Canis lupus KIAA1217 (KIAA1217)

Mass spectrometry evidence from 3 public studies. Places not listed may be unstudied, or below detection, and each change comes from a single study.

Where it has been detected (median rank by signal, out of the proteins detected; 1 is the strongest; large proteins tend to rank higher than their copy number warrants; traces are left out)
- mammary tumor	#410 of 2000 (1 study)
- endothelial colony-forming cells	#3200 of 7200 (1 study)

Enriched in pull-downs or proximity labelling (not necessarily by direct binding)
- BirA*-Afadin fusions vs BirA* alone, in streptavidin pull-downs of biotinylated proteins from MDCK T23 cells: 170x (n=2)